# rpsP, Small ribosomal subunit protein bS16 in Helicobacter pylori

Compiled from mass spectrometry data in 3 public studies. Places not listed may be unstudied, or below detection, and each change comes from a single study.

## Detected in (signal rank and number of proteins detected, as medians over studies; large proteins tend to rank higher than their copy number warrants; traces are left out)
* cultured cells; #420 of 1100 (3 studies, 230 to 1200)

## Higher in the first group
* shaving supernatant of live Helicobacter pylori strain J99 cells; trypsin shaving vs no trypsin, 10 min, unfixed cells: 4.9× (n=4)
* shaving supernatant of live Helicobacter pylori strain J99 cells; trypsin shaving vs no trypsin, 30 min, unfixed cells: 2.6× (n=4)
* shaving supernatant of live Helicobacter pylori strain J99 cells; trypsin shaving vs no trypsin, 10 min, PFA-fixed cells: 2.2× (n=4)
* shaving supernatant of live Helicobacter pylori strain J99 cells; trypsin shaving vs no trypsin, 30 min, PFA-fixed cells: 2.4× (n=4)